# Jabba, Jabba, isoform C in Drosophila melanogaster

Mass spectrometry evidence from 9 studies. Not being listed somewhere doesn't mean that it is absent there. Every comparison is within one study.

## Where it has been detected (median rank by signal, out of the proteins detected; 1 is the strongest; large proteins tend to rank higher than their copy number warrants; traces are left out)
  embryo; rank 250 of 1600 (1 study)
  prepupa; rank 1100 of 6900 (1 study)
  larva; rank 1200 of 5100 (2 studies, 840 to 1500)
  head; rank 1300 of 5300 (3 studies, 950 to 2000)

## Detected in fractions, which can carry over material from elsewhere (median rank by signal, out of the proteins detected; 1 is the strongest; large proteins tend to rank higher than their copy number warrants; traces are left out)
  embryo, nucleus; rank 260 of 3600 (1 study)

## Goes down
  P. entomophila infection (16 h) vs uninfected [dissected guts of adult female Drosophila melanogaster]: 2× (n=5)

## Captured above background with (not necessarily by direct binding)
  cytosolic V5-TurboID vs lacZ without TurboID [NeutrAvidin pull-downs of biotinylated proteins from fat body of Drosophila melanogaster larvae 0 h after wing imaginal disc ablation]: 17× (n=3)
  cytosolic V5-TurboID vs lacZ without TurboID [NeutrAvidin pull-downs of biotinylated proteins from fat body of non-ablated Drosophila melanogaster larvae, sampled at the 0 h time point]: 34× (n=3)
  Golgi Mgat2-TurboID vs lacZ without TurboID [NeutrAvidin pull-downs of biotinylated proteins from fat body of non-ablated Drosophila melanogaster larvae, sampled at the 6 h time point]: 2.8× (n=3)